**LOC106592294 – TRPM8 channel-associated factor homolog in Salmo salar**

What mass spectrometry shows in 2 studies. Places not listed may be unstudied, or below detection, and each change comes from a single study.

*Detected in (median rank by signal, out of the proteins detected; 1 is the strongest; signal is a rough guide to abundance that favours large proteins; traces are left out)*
skin mucus | #380 of 860 (1 study)
pituitary gland | #2900 of 9400 (1 study)
cerebellum | #4000 of 9300 (1 study)
optic tectum | #5200 of 9400 (1 study)
medulla oblongata | #5400 of 9100 (1 study)
telencephalon | #5700 of 9700 (1 study)